## Calm4 (Calmodulin-4), Mus musculus [Q9JM83]

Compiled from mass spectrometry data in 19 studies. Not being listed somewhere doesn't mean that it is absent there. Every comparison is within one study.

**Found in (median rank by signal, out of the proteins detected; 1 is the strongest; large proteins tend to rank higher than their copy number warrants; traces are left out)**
* paw skin — rank 38 of 6900 (2 studies, 17 to 60)
* forepaw — rank 81 of 3500 (1 study)
* skin — rank 78 of 2700 (3 studies, 73 to 290)
* saliva — rank 89 of 2700 (1 study)
* back skin — rank 130 of 3600 (1 study)
* oral lavage — rank 77 of 200 (1 study)
* blood plasma — rank 580 of 1400 (3 studies, 550 to 890)
* urine — rank 750 of 1200 (2 studies, 300 to 1200)
* ear dermis — rank 1300 of 2000 (1 study)
* stomach — rank 3000 of 7700 (3 studies, 2500 to 4700)
* colon — rank 2400 of 4800 (1 study)

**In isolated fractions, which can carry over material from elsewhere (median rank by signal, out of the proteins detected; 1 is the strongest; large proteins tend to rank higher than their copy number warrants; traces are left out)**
* dental epithelium, nucleus — rank 14 of 2000 (1 study)

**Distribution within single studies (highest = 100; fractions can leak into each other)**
* paw skin 100, sciatic nerve 1

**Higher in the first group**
* anti-IL-17RA antibody vs vehicle gel, both with imiquimod — back skin of adult mice — 1.5-fold (n=6)
* proximal tubule megalin deletion vs Cre-negative control, before cardiac arrest and CPR — 24 h urine collections from adult LRP2(fl/fl);apoE-Cre mice — 5.9-fold (n=2)